**Leucine-rich repeat LGI family, member 3 (Lgi3) in Rattus norvegicus**

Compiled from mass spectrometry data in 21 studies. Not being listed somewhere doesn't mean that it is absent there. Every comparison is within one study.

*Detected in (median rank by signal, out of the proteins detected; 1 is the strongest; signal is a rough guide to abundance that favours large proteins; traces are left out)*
- trigeminal ganglion  rank 430 of 4800 (1 study)
- cerebellar white matter  rank 590 of 4900 (1 study)
- spinal cord  rank 710 of 6700 (2 studies, 430 to 990)
- spinal dorsal horn  rank 440 of 1700 (1 study)
- cerebellum molecular layer  rank 1100 of 5100 (1 study)
- nucleus accumbens  rank 1500 of 5900 (2 studies, 240 to 2800)
- neurointermediate lobe of pituitary  rank 2100 of 7400 (2 studies, 1900 to 2200)
- brain  rank 1600 of 3600 (4 studies, 1200 to 2100)
- hippocampus  rank 2000 of 4400 (7 studies, 910 to 3200)
- neocortex  rank 1700 of 3300 (1 study)
- frontal cortex  rank 2400 of 5800 (2 studies, 1600 to 3100)